== gel-4 – 1,3-beta-glucanosyltransferase, Neurospora crassa ==

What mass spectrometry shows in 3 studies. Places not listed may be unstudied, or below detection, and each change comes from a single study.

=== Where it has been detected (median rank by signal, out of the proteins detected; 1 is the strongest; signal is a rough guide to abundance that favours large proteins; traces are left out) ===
- conidia | rank 590 of 3600 (1 study)
- mycelium | rank 950 of 3600 (1 study)
- cultured cells | rank 980 of 3200 (2 studies, 920 to 1000)